# SAOUHSC_02090 – Conserved hypothetical phage protein, Staphylococcus aureus [Q2FX16]

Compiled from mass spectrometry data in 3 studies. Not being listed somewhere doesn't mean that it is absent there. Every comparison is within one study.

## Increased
ciprofloxacin-sensitive Staphylococcus aureus (strain NCTC 8325 background); A549 cell infection environment vs TSB medium: 2.5× (n=3)
ciprofloxacin-resistant Staphylococcus aureus (strain NCTC 8325 background) vs ciprofloxacin-sensitive Staphylococcus aureus (strain NCTC 8325 background); ciprofloxacin-resistant vs ciprofloxacin-sensitive strain, both in TSB medium: 2.2× (n=3)
Staphylococcus aureus USA300 JE2 strains grown in Mueller-Hinton broth; monensin-resistant mutant 2 vs susceptible parent strain: 1.7× (n=2)
Staphylococcus aureus USA300 JE2 strains grown in Mueller-Hinton broth; monensin-resistant mutant 3 vs susceptible parent strain: 2× (n=2)
Staphylococcus aureus USA300 JE2 strains grown in Mueller-Hinton broth; monensin-resistant mutant 4 vs susceptible parent strain: 1.6× (n=2)

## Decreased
Staphylococcus aureus NCTC 8325 cultures in exponential growth phase; 3.13 µM I16 vs DMSO, exponential phase: 2× (n=3)